Title: Canis lupus C1QTNF5 – C1q and TNF related 5

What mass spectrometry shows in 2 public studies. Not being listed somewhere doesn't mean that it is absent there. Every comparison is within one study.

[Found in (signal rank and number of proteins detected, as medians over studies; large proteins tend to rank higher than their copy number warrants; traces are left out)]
• cerebrospinal fluid — rank 330 of 1000 (1 study)
• endothelial colony-forming cells — rank 5000 of 7200 (1 study)

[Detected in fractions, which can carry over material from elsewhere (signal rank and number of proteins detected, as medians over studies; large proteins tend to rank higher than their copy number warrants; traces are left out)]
• cerebrospinal fluid, SEC fraction 5 — rank 240 of 1200 (1 study)